== CD630_06920 – Metallo-hydrolase/oxidoreductase in Clostridioides difficile [Q189N7] ==

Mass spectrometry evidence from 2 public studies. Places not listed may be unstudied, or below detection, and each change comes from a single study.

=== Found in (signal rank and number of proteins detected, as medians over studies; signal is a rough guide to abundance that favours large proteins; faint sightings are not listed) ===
- cultured cells [#860 of 1700 (2 studies, 710 to 1000)]
- cultured cells (Clostridioides difficile with Agathobacter rectalis) [#980 of 1700 (1 study)]

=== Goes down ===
- co-culture with Agathobacter rectalis vs mono-culture [Clostridioides difficile 630 grown anaerobically in mGAM medium]: 1.6× (n=4)